Amuc_0535 Phosphoribosylformylglycinamidine synthase in Akkermansia muciniphila [B2UP03]

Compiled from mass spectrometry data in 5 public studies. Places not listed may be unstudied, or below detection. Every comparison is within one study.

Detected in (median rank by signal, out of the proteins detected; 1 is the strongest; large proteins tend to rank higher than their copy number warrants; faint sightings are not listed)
- cultured cells	no. 100 of 710 (3 studies, 97 to 280)
- feces (Mus musculus with Bacteroides caecimuris with Akkermansia muciniphila)	no. 1500 of 3900 (1 study)

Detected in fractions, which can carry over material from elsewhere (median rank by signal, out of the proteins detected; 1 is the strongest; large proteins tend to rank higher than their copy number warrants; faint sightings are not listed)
- cultured cells, extracellular vesicles	no. 26 of 1200 (1 study)
- cultured cells, EV-free supernatant	no. 310 of 1000 (1 study)

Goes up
- feces of gnotobiotic mice colonized with Bacteroides caecimuris; added Akkermansia muciniphila vs Bacteroides caecimuris alone, in control mice: quantified only in wild type, +Akkermansia (n=6)
- feces of gnotobiotic mice colonized with Bacteroides caecimuris; added Akkermansia muciniphila vs Bacteroides caecimuris alone, in Hsp60-deleted mice: quantified only in Hsp60 deletion, +Akkermansia (n=6)

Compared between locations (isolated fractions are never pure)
- secreted fractions of Akkermansia muciniphila culture medium; extracellular vesicles vs EV-free supernatant: 4.5× higher (n=3)